## emp-1 (Phosphotransferase) in Neurospora crassa [V5IP98]

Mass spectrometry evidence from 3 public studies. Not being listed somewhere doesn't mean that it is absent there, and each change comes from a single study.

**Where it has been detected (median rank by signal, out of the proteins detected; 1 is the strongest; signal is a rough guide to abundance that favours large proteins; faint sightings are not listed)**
cultured cells — rank 230 of 3200 (2 studies, 190 to 270)
conidia — rank 330 of 3600 (1 study)
mycelium — rank 330 of 3600 (1 study)